Targeted oxylipins in lung of sedentary adult female F344 rats

Lung tissue was taken from adult female Fischer 344 rats that served as sedentary controls in an 8-week treadmill endurance training study. The controls were placed daily on a stationary treadmill so that their handling matched the trained animals. Oxylipins are oxidized fatty acid signalling lipids made by cyclooxygenases, lipoxygenases and cytochrome P450 enzymes, and also by non-enzymatic oxidation. They were extracted by solid-phase extraction and quantified with a targeted LC-MS/MS panel.

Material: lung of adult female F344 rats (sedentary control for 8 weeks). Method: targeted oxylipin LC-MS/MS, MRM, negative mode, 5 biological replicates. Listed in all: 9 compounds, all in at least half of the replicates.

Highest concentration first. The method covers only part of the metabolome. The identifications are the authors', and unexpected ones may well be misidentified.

9-HETE; 11,12-EpETrE; PGE2; 13-HpODE: seen in 3 of 5; 12-HETE; 13-HODE; 9-HODE; TXB2; 13-oxoODE.

Arachidonic acid products lead the list, including 9-HETE, the epoxide 11,12-EpETrE and PGE2, with linoleic acid derivatives such as 13-HpODE, 13-HODE and 9-HODE close behind. 9-HETE is formed mainly by non-enzymatic oxidation, and 13-HpODE is an unstable hydroperoxide, so their high rank may partly reflect oxidation during tissue handling and not only enzymatic production in the lung.